**Ixodes ricinus Cytochrome b-c1 complex subunit 6 (A0A0K8R8C9)**

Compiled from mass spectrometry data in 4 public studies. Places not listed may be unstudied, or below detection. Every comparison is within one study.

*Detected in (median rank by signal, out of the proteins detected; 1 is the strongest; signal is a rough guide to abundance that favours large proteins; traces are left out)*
eggs  rank 140 of 210 (1 study)
midgut  rank 360 of 800 (3 studies, 180 to 410)

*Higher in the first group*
4 days after detachment vs unfed — midgut of adult female Ixodes ricinus ticks — 2.7× (n=3)
6 days after detachment vs unfed — midgut of adult female Ixodes ricinus ticks — 2× (n=3)